## Lipid changes in Trypanosoma brucei brucei 427 bloodstream forms treated with Pathogen Box compound MMV689029

Cultured bloodstream-form Trypanosoma brucei brucei strain 427 was treated with 0.5 µM MMV689029 or with DMSO for five hours. The compound is an anti-trypanosomal molecule from the open-access Pathogen Box. Metabolites extracted from the cells were measured by reversed-phase LC-MS, with lipids annotated by accurate mass.

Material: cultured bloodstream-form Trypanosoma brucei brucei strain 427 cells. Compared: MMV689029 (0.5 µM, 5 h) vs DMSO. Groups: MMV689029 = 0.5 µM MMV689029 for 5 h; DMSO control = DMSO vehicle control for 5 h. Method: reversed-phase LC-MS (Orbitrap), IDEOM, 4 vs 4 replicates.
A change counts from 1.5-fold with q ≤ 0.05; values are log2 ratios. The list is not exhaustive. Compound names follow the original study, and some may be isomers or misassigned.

Of 354 compounds tested, 25 were higher and 29 lower in “MMV689029” than in “DMSO control”.

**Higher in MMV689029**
LPC 18:0: +2.0, 4/4 agree
LPA 18:0: +2.0, 4/4 agree
LPC 16:0: +1.9, 4/4 agree
LPE 20:0: +1.8, 4/4 agree
LPA 16:0: +1.8, 4/4 agree
SP 18:0;O2: +1.6, 4/4 agree
LPE 22:0: +1.4, 4/4 agree
LPC O-16:0: +1.3, 4/4 agree
LPE 18:0: +1.3, 4/4 agree
PE P-34:1: +1.3, 4/4 agree
LPC 20:1: +1.2, 4/4 agree
SM 38:2;O2: +1.1, 4/4 agree
LPE 22:1: +1.1, 4/4 agree
LPC 14:0: +1.1, 4/4 agree
LPE 16:0: +1.1, 4/4 agree
Sphinganine: +0.9, 4/4 agree
LPC 18:1: +0.9, 4/4 agree
PC 14:2: +0.8, 4/4 agree
SM 18:2;O2/22:1: +0.8, 4/4 agree
Palmitic acid: +0.8, 4/4 agree
PC 32:0: +0.8, 4/4 agree
SM 42:3;O2: +0.7, 4/4 agree
PI 34:1: +0.6, 4/4 agree
PE 34:0: +0.6, 4/4 agree
SM 40:2;O2: +0.6, 4/4 agree

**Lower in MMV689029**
CAR 16:2: -2.7, 4/4 agree
LPC 20:5: -1.9, 4/4 agree
PS O-18:0/22:1: -1.4, 4/4 agree
PS O-18:0/22:2: -1.3, 4/4 agree
PC P-34:3: -1.3, 4/4 agree
PIP 36:4: -1.2, 4/4 agree
PS O-18:0: -1.2, 4/4 agree
PG 32:0: -1.1, 4/4 agree
PE P-38:0: -1.0, 4/4 agree
PC 42:11: -1.0, 4/4 agree
LPC 18:2: -1.0, 4/4 agree
PC 40:10: -1.0, 4/4 agree
PC 40:2: -1.0, 3/3 agree
PS 42:10: -0.9, 4/4 agree
PS O-34:1: -0.9, 4/4 agree
PE P-20:0: -0.9, 4/4 agree
PS 38:1: -0.9, 4/4 agree
PG 40:8: -0.8, 4/4 agree
N-Palmitoyl methionine: -0.8, 4/4 agree
PC P-36:1: -0.8, 4/4 agree
PC P-38:3: -0.8, 4/4 agree
LPE 18:1: -0.7, 4/4 agree
PS O-40:6: -0.7, 4/4 agree
PS O-38:4: -0.7, 4/4 agree
FA 20:4: -0.6, 4/4 agree
PC 40:9: -0.6, 4/4 agree
PC 42:10: -0.6, 4/4 agree
PC 42:8: -0.6, 4/4 agree
PE P-38:1: -0.6, 4/4 agree

The increases centre on saturated lysophospholipids, namely LPC 16:0 and 18:0, LPA 16:0 and 18:0, and LPE 18:0, 20:0 and 22:0. Sphinganine and several sphingomyelins rise as well. CAR 16:2 falls about 6.5-fold, and polyunsaturated LPC 20:5 and several ether-linked PS species decrease.